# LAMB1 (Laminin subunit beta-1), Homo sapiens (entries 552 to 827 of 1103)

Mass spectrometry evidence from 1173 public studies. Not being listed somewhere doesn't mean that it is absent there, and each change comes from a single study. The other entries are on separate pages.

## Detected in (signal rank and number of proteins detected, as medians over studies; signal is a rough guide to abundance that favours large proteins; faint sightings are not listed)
- CD4+CCR6+ T cells — no. 2400 of 5000 (1 study)
- A431/CCKBR cells — no. 2000 of 3500 (1 study)
- OVCAR-3 cells — no. 3100 of 8700 (2 studies, 2300 to 3900)
- bronchial epithelial cells — no. 2300 of 4600 (2 studies, 2100 to 2500)
- brainstem — no. 2200 of 4000 (1 study)
- HT-29 cells — no. 3100 of 8300 (4 studies, 470 to 3400)
- SK-N-BE(2) cells — no. 2800 of 6600 (2 studies, 1600 to 3900)
- Ewing sarcoma cells — no. 2900 of 7300 (1 study)
- PeTa cells — no. 2100 of 3700 (1 study)
- RT-112 cells — no. 1800 of 2600 (1 study)
- CA1 region of hippocampus — no. 2600 of 5300 (1 study)
- SW620 cells — no. 2900 of 6800 (3 studies, 2400 to 4400)
- HaCaT cells (Homo sapiens with Human alphaherpesvirus 1) — no. 2700 of 5800 (1 study)
- EGI-1 cells — no. 2800 of 5800 (1 study)
- H4 neuroglioma cells — no. 2100 of 3500 (1 study)
- LS174T cells — no. 2500 of 4700 (2 studies, 2200 to 2800)
- AGS cells — no. 2600 of 5300 (3 studies, 1900 to 2900)
- BT-474 cells — no. 2700 of 5600 (3 studies, 1200 to 3100)
- MFM223 and MDA-MB-231 cells — no. 3000 of 6900 (1 study)
- MDA-MB-468 cells — no. 2900 of 6200 (4 studies, 2400 to 3600)
- liver — no. 2600 of 4800 (12 studies, middle half 1400 to 2800)
- pelvis bone marrow — no. 2800 of 5500 (1 study)
- IMR-32 cells — no. 2100 of 3200 (1 study)
- K562 cells — no. 3300 of 7900 (6 studies, 2400 to 5700)
- jejunal mucosa — no. 3100 of 6400 (1 study)
- SW480 cells — no. 3200 of 7200 (6 studies, 2500 to 5000)
- hippocampus — no. 2600 of 4700 (2 studies, 2300 to 2900)
- A1847 cells — no. 2600 of 4400 (1 study)
- iPSC-derived microglia — no. 2500 of 4300 (2 studies, 760 to 4300)
- vertebra — no. 2900 of 5700 (1 study)
- SK-MEL-2 cells — no. 3200 of 6600 (1 study)
- HAP1 cells — no. 3300 of 7100 (9 studies, middle half 2400 to 3700)
- HEK293T cells — no. 3200 of 6700 (24 studies, middle half 2000 to 3600)
- Kasumi-1 cells — no. 2500 of 4200 (1 study)
- cultured adipocytes — no. 3100 of 6000 (1 study)
- white matter — no. 2900 of 5200 (2 studies, 2000 to 3800)
- olfactory bulb — no. 2300 of 3300 (1 study)
- WaGa cells (Homo sapiens with Merkel cell polyomavirus) — no. 2600 of 4200 (1 study)
- iPSC-derived macrophages — no. 3900 of 9100 (1 study)
- urothelial tumor cells — no. 2500 of 3700 (1 study)
- gingival fibroblasts (Homo sapiens with Human alphaherpesvirus 1) — no. 3000 of 5200 (1 study)
- hippocampal graft (Homo sapiens with Mus musculus) — no. 3700 of 7600 (1 study)
- MKL-1 cells (Homo sapiens with Merkel cell polyomavirus) — no. 2600 of 3900 (1 study)
- germinal vesicle oocytes — no. 3300 of 6000 (1 study)
- pelvis — no. 3100 of 5400 (1 study)
- brain — no. 3200 of 5700 (2 studies, 3100 to 3300)
- SW1463 cells — no. 4000 of 8600 (1 study)
- colon cancer cells — no. 3500 of 6100 (1 study)
- HaCaT cells — no. 4100 of 8400 (3 studies, 2400 to 4900)
- MNT-1 cells — no. 3400 of 5800 (2 studies, 1700 to 5100)
- lymphoma cell lines — no. 4300 of 9100 (1 study)
- cerebral cortex — no. 3600 of 6200 (2 studies, 2500 to 4600)
- SK-MEL-239 cells — no. 3100 of 4700 (1 study)
- anterior lens capsule — no. 3400 of 5500 (1 study)
- MEG-01 cells — no. 4000 of 7300 (2 studies, 3800 to 4200)
- organotypic epidermis — no. 3900 of 6700 (1 study)
- HEK293T cells (Homo sapiens with Severe acute respiratory syndrome coronavirus 2) — no. 3500 of 5200 (1 study)
- mammary xenograft tumor (Homo sapiens with Mus musculus) — no. 4300 of 8100 (1 study)
- HPAF-II cells — no. 3400 of 4900 (1 study)
- peripheral blood leukemia cells — no. 3600 of 5500 (1 study)
- jejunal enteroids — no. 4000 of 6700 (1 study)
- substantia nigra — no. 3600 of 5200 (1 study)
- LNCaP AI cells — no. 4200 of 6700 (1 study)
- QBI-293 cells — no. 4300 of 7000 (1 study)
- peripheral blood mononuclear cells — no. 4000 of 6100 (2 studies, 4000 to 4100)
- MIA PaCa-2 cells — no. 4600 of 7700 (2 studies, 4000 to 5300)
- Jurkat cells — no. 4700 of 7700 (2 studies, 3800 to 5600)
- OV231 cells — no. 4700 of 7200 (1 study)
- NALM-6 cells — no. 5000 of 8100 (1 study)
- iPSC-derived dopaminergic neurons — no. 5700 of 8800 (1 study)
- TT cells — no. 5700 of 8100 (1 study)

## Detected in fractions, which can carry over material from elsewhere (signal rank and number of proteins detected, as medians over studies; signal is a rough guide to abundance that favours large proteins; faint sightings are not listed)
- lung cancer cell lines, culture medium — no. 7 of 4100 (1 study)
- blood vessel organoids, secretome — no. 5 of 510 (1 study)
- cancer-associated fibroblasts, culture medium — no. 11 of 2300 (2 studies, 10 to 12)
- induced pluripotent stem cells, culture medium — no. 11 of 1600 (1 study)
- PANC-1 cells, extracellular vesicles — no. 14 of 2500 (1 study)
- HEK293T cells, culture medium — no. 12 of 1600 (1 study)
- medulloblastoma cell lines, extracellular vesicles — no. 5 of 180 (1 study)
- breast fibroblasts, extracellular vesicles — no. 13 of 1100 (1 study)
- ASC52telo cells, extracellular vesicles — no. 28 of 3700 (1 study)
- Expi293F cells, extracellular vesicles — no. 25 of 2900 (1 study)
- RL95-2 cells, extracellular vesicles — no. 18 of 1400 (1 study)
- placenta, extracellular matrix — no. 17 of 1100 (1 study)
- T-47D cells, extracellular vesicles — no. 15 of 690 (1 study)
- cardiac progenitor cells, extracellular vesicles — no. 18 of 960 (2 studies, 4 to 32)
- HBEC34-KT cells, culture medium — no. 22 of 1400 (1 study)
- adipose-derived stem cells, culture medium — no. 16 of 700 (1 study)
- MCF-7 cells, extracellular vesicles — no. 24 of 1500 (2 studies, 14 to 34)
- colorectal cancer cell lines, culture medium — no. 41 of 4100 (1 study)
- adipocytes, culture medium — no. 28 of 1600 (1 study)
- RPE-1 cells, culture medium — no. 15 of 410 (1 study)
- AsPC-1 cells, culture medium — no. 29 of 1300 (1 study)
- A549 cells, culture medium — no. 30 of 1400 (3 studies, 9 to 54)
- mesenchymal stromal cells, extracellular vesicles — no. 38 of 2200 (1 study)
- HNSCC cell lines, culture medium — no. 45 of 3000 (1 study)
- dental pulp stem cells, culture medium — no. 42 of 2300 (1 study)
- MDA-MB-468 cells, culture medium — no. 45 of 2400 (1 study)
- MDA-MB-231 cells, culture medium — no. 51 of 2700 (3 studies, 38 to 140)
- LN-229 cells, culture medium — no. 15 of 200 (1 study)
- fibroblasts, culture medium — no. 34 of 970 (2 studies, 14 to 54)
- JEG-3 cells, extracellular vesicles — no. 44 of 1600 (1 study)
- HPDE cells, culture medium — no. 49 of 2000 (1 study)
- HUVEC, culture medium — no. 62 of 3100 (1 study)
- PC-9 cells, culture medium — no. 12 of 110 (1 study)
- stem cells from human exfoliated deciduous teeth, culture medium — no. 54 of 2100 (1 study)
- omentum, extracellular matrix — no. 33 of 730 (1 study)
- cerebral cortex, microvessels — no. 97 of 6100 (1 study)
- MRC-5 cells, extracellular vesicles — no. 37 of 860 (2 studies, 25 to 49)
- A431 cells, culture medium — no. 44 of 1100 (1 study)
- HEK293T cells, extracellular vesicles — no. 64 of 2300 (4 studies, 16 to 120)
- kidney tubulointerstitium, extracellular matrix-enriched fraction — no. 53 of 1500 (1 study)
- RPE-1 cells, cell-derived extracellular matrix — no. 48 of 1200 (1 study)
- JEG-3 cells, extracellular vesicles (Homo sapiens with Zika virus) — no. 56 of 1600 (1 study)
- 1411H cells, culture medium — no. 44 of 990 (1 study)
- mesenchymal stem cells, culture medium — no. 43 of 950 (1 study)
- glomerulus, extracellular matrix-enriched fraction — no. 46 of 1100 (1 study)
- KM12L4a cells, culture medium — no. 75 of 2700 (1 study)
- LN-308 cells, culture medium — no. 47 of 1100 (1 study)
- HBEC3-KT cells, culture medium — no. 31 of 460 (1 study)
- endothelial cells, extracellular vesicles — no. 49 of 1100 (1 study)
- bone marrow mesenchymal stromal cells, culture medium — no. 50 of 1100 (2 studies, 42 to 59)
- LN-18 cells, culture medium — no. 35 of 510 (1 study)
- glioblastoma cells, culture medium — no. 78 of 2300 (2 studies, 71 to 84)
- colorectal cancer organoids, culture medium — no. 98 of 3700 (1 study)
- iPSC-derived astrocytes, culture medium — no. 96 of 3100 (1 study)
- pancreatic stellate cells, culture medium — no. 79 of 2100 (1 study)
- prostate cancer cells, culture medium — no. 100 of 3600 (2 studies, 69 to 140)
- H1650 cells, culture medium — no. 48 of 730 (1 study)
- endometrial stromal cells, culture medium — no. 45 of 620 (1 study)
- adipose-derived mesenchymal stromal cells, culture medium — no. 55 of 870 (4 studies, 34 to 94)
- hTERT-RPE1 cells, culture medium — no. 44 of 540 (1 study)
- Caco-2 cells, culture medium — no. 88 of 2200 (1 study)
- HEK293 cells, exported nanoparticle-condensate complexes — no. 96 of 2500 (1 study)
- T98G cells, culture medium — no. 42 of 450 (1 study)
- lung fibroblasts, extracellular matrix — no. 58 of 850 (1 study)
- HS-5 cells, culture medium — no. 88 of 1900 (1 study)
- pancreatic cancer cell lines, culture medium — no. 110 of 2900 (2 studies, 67 to 160)
- vascular smooth muscle cells, extracellular matrix — no. 46 of 480 (1 study)
- keratinocytes, integrin adhesion complexes — no. 83 of 1500 (1 study)
- adipose-derived mesenchymal stem cells, culture medium — no. 37 of 270 (1 study)
- HepG2 cells, mitochondria — no. 96 of 1700 (1 study)
- dermal fibroblasts, culture medium — no. 97 of 1500 (2 studies, 39 to 160)
- BxPC-3 cells, culture medium — no. 130 of 2600 (1 study)
- osteochondral explant culture medium, culture medium — no. 54 of 450 (1 study)
- Huh7 cells, cytoplasm — no. 200 of 5700 (1 study)
- left ventricle, extracellular matrix — no. 37 of 190 (1 study)
- DiFi cells, extracellular nanoparticles — no. 99 of 1300 (1 study)
- 3D bone model, culture medium — no. 130 of 2300 (1 study)
- brain tumor, extracellular matrix — no. 53 of 340 (1 study)
- AC16 cells, extracellular vesicles — no. 130 of 2000 (1 study)
- amniotic fluid, extracellular vesicles — no. 180 of 3400 (2 studies, 140 to 220)
- PANC-1 cells, culture medium — no. 120 of 1600 (3 studies, 19 to 130)
- pancreatic ductal adenocarcinoma cells, secretome — no. 170 of 3100 (1 study)
- bone marrow mesenchymal stem cells, culture medium — no. 91 of 870 (1 study)
- AGS cells, extracellular vesicles — no. 120 of 1400 (1 study)
- SK-OV-3 cells, extracellular vesicles — no. 110 of 1200 (1 study)
- keratinocytes, culture medium — no. 120 of 1400 (2 studies, 93 to 140)
- HCT116 cells, culture medium — no. 150 of 2400 (2 studies, 140 to 170)
- amniotic mesenchymal stem cells, culture medium — no. 100 of 970 (1 study)
- NB-19 cells, culture medium — no. 90 of 750 (1 study)
- H3255 cells, culture medium — no. 95 of 840 (1 study)
- HEK293T cells, REEP5-positive ER membrane vesicles — no. 200 of 3700 (1 study)
- brain microvessels, microvessels — no. 130 of 1600 (1 study)
- fibroblasts, organelles (Homo sapiens with Murine respirovirus) — no. 270 of 6700 (1 study)
- IMR-90 cells, culture medium — no. 56 of 270 (1 study)
- LoVo cells, extracellular vesicles — no. 160 of 2000 (1 study)
- COLO 205 cells, culture medium — no. 170 of 2200 (1 study)
- fibroblasts, organelles — no. 300 of 6700 (1 study)
- iPSC-derived motor neurons, synaptosomes — no. 210 of 3300 (1 study)
- lung, insoluble fraction — no. 140 of 1400 (1 study)
- mesenchymal stromal cells, culture medium — no. 46 of 150 (1 study)
- iPSC-derived cardiomyocytes, culture medium — no. 150 of 1500 (1 study)
- cerebrospinal fluid, extracellular vesicles — no. 140 of 1300 (1 study)
- HCC4011 cells, culture medium — no. 110 of 850 (1 study)
- metastatic melanoma tissue, extracellular vesicles — no. 300 of 6000 (1 study)
- HPDE H6c7 cells, culture medium — no. 86 of 510 (1 study)
- cerebellum, extracellular matrix — no. 76 of 390 (1 study)
- N/TERT keratinocytes, culture medium — no. 110 of 740 (1 study)
- prefrontal cortex, extracellular matrix — no. 73 of 350 (1 study)
- HEK293T cells, SEC61b-positive ER membrane vesicles — no. 160 of 1700 (1 study)
- AGS cells, extracellular vesicles (Homo sapiens with Helicobacter pylori) — no. 160 of 1600 (1 study)
- iPSC-derived astrocytes, extracellular vesicles — no. 240 of 3600 (1 study)
- HT-29 cells, culture medium — no. 190 of 2200 (1 study)
- WI-26 fibroblasts, culture medium — no. 180 of 2000 (1 study)
- hippocampus, extracellular matrix — no. 93 of 500 (1 study)
- amniotic epithelial cells, culture medium — no. 130 of 890 (1 study)
- Caco-2 cells, extracellular vesicles — no. 170 of 1700 (1 study)
- SW480 cells, culture medium — no. 260 of 3700 (2 studies, 250 to 270)
- myotubes, culture medium — no. 210 of 2500 (1 study)
- RKO cells, culture medium — no. 200 of 2200 (1 study)
- MDA-MB-231 cells, extracellular vesicles — no. 160 of 1400 (4 studies, 13 to 170)
- H1975 cells, culture medium — no. 110 of 640 (1 study)
- Kelly cells, culture medium — no. 120 of 690 (1 study)
- SW1573 cells, culture medium — no. 140 of 970 (1 study)
- U2OS cells, mitochondria — no. 210 of 2100 (1 study)
- blood serum, depleted of abundant proteins — no. 160 of 1100 (2 studies, 110 to 200)
- IGR37 cells, insoluble secretome fraction — no. 95 of 420 (1 study)
- lung, extracellular matrix — no. 83 of 320 (1 study)
- H2228 cells, culture medium — no. 180 of 1300 (1 study)
- fibroblasts, nucleus — no. 390 of 6600 (1 study)
- engineered vascular tissue, ECM-enriched extract (guanidine) — no. 430 of 7800 (1 study)
- fibroblasts, nucleus (Homo sapiens with Murine respirovirus) — no. 400 of 6600 (1 study)
- iPSC-derived astrocytes, extracellular vesicles (Homo sapiens with JC polyomavirus) — no. 300 of 3600 (1 study)
- COLO 205 cells, extracellular vesicles — no. 230 of 2100 (1 study)
- HCC4006 cells, culture medium — no. 150 of 850 (1 study)
- adipocytes, extracellular vesicles — no. 160 of 920 (1 study)
- LS1034 cells, culture medium — no. 400 of 5700 (1 study)
- PC-3 cells, extracellular vesicles — no. 250 of 2100 (2 studies, 100 to 390)
- LoVo cells, culture medium — no. 250 of 2100 (1 study)
- HPDE6-C7 cells, cell-derived extracellular matrix — no. 130 of 570 (1 study)
- HEK293 cells, culture medium — no. 240 of 1900 (2 studies, 3 to 480)
- NCI-H358 cells in decellularized lung scaffold, extracellular matrix extract (Homo sapiens with Rattus norvegicus) — no. 310 of 3000 (1 study)
- SUIT-2 cells, culture medium — no. 260 of 1900 (1 study)
- HaCaT cells, culture medium — no. 200 of 1100 (1 study)
- amniotic fluid, depleted of abundant proteins (Homo sapiens with Human cytomegalovirus) — no. 190 of 960 (1 study)
- brain microvascular endothelial cells, extracellular vesicles — no. 240 of 1500 (3 studies, 120 to 380)
- ascites, extracellular vesicles — no. 250 of 1600 (2 studies, 120 to 380)
- glioma cells, extracellular vesicles — no. 200 of 980 (1 study)
- MHCC97L cells, culture medium — no. 210 of 1100 (1 study)
- engineered vascular tissue, soluble extract — no. 600 of 8100 (1 study)
- vascular smooth muscle cells, extracellular vesicles — no. 320 of 2300 (2 studies, 17 to 630)
- adipocytes, mitochondria — no. 310 of 2000 (1 study)
- bronchial epithelial cells, mucus — no. 440 of 4000 (1 study)
- SH-SY5Y cells, cell surface — no. 340 of 2300 (1 study)
- RPE1 cells, DNA-protein cross-links — no. 330 of 2200 (1 study)
- Capan-2 cells, culture medium — no. 170 of 560 (1 study)
- glioblastoma cells, mitochondria-associated membranes — no. 620 of 7500 (1 study)
- kidney organoids, extracellular matrix — no. 440 of 3500 (1 study)
- nasal epithelial cells, mucus — no. 470 of 4000 (1 study)
- brain microvascular endothelial cells, extracellular vesicles (Homo sapiens with Escherichia coli) — no. 260 of 1200 (1 study)
- K562 cells, extracellular vesicles — no. 320 of 1700 (2 studies, 180 to 470)
- HUVEC, extracellular matrix deposit — no. 320 of 1700 (1 study)
- A549 cells, early endosomes (Homo sapiens with Influenza A virus) — no. 680 of 7400 (1 study)
- LAPC-4 cells, extracellular vesicles — no. 620 of 5600 (1 study)
- kidney organoids, cellular fraction — no. 530 of 4100 (1 study)
- HCT116 cells, extracellular vesicles — no. 360 of 1800 (1 study)
- carotid atherosclerotic plaque, extracellular vesicles — no. 270 of 1100 (1 study)
- cancer-associated myofibroblasts, culture medium — no. 270 of 1000 (1 study)
- trophectoderm stem cells, cell surface — no. 280 of 1000 (1 study)
- MCF10A cells, extracellular vesicles — no. 290 of 1000 (1 study)
- blood plasma, depleted of abundant proteins — no. 360 of 1500 (4 studies, 170 to 380)
- SW480 cells, extracellular vesicles — no. 440 of 2000 (1 study)
- HFFF-TERT fibroblasts, cell surface — no. 420 of 1900 (2 studies, 150 to 690)
- cerebrospinal fluid, bead-enriched fraction — no. 380 of 1500 (1 study)
- RPE1 cells, chromatin — no. 700 of 4600 (1 study)
- pancreatic cancer cell lines, cell surface — no. 620 of 3600 (1 study)
- SH-SY5Y cells, mitochondria — no. 580 of 3000 (1 study)
- HF-TERT fibroblasts, cell surface (Homo sapiens with human cytomegalovirus) — no. 440 of 1700 (1 study)
- iPSC-derived cardiac fibroblast matrix, decellularized extracellular matrix — no. 820 of 5700 (1 study)
- HEK293 cells, mitochondria — no. 630 of 3400 (3 studies, 380 to 1300)
- Huh7 cells, nucleus — no. 730 of 4200 (1 study)
- retinal pigment epithelium, mitochondria-enriched fraction — no. 740 of 4100 (1 study)
- PC-3 cells, membranes — no. 790 of 4600 (1 study)
- virions (Zaire ebolavirus with Homo sapiens) — no. 680 of 3300 (1 study)
- MIHA cells, extracellular vesicles — no. 510 of 1800 (1 study)
- platelets, secretome — no. 530 of 1900 (1 study)
- glomerulus, cellular fraction — no. 580 of 2300 (1 study)
- HEK293T cells, microsomes — no. 990 of 6400 (1 study)
- naive pluripotent stem cells, chromatin — no. 940 of 5600 (1 study)
- breast adipose tissue, extracellular vesicles — no. 600 of 2300 (1 study)
- HEK293 cells, soluble fraction — no. 850 of 4300 (1 study)
- A549 cells, late endosomes (Homo sapiens with Influenza A virus) — no. 1100 of 7200 (1 study)
- fibroblasts, mitochondria-enriched membranes — no. 730 of 3100 (1 study)
- T128 cells, cell surface — no. 700 of 2800 (1 study)
- appendix, lysosome-enriched fraction — no. 620 of 2100 (1 study)
- pancreatic cancer cell lines, nucleus — no. 750 of 2800 (1 study)
- IMR-90 cells, soluble fraction — no. 1200 of 7100 (1 study)
- MOLM-14 cells, extracellular vesicles — no. 760 of 2800 (1 study)
- SK-N-BE(2)-C cells, plasma membrane — no. 1100 of 4900 (1 study)
- NB-EBC1 cells, plasma membrane — no. 1100 of 5000 (1 study)
- SH-SY5Y cells, plasma membrane — no. 1100 of 4600 (1 study)
- neuroblastoma xenograft, plasma membrane — no. 1100 of 4500 (1 study)
- SK-N-AS cells, plasma membrane — no. 1100 of 4400 (1 study)
- LNCaP cells, extracellular vesicles — no. 1100 of 3800 (1 study)
- fibroblasts, cytosol (Homo sapiens with Murine respirovirus) — no. 1700 of 5900 (1 study)
- fibroblasts, cytosol — no. 1800 of 6100 (1 study)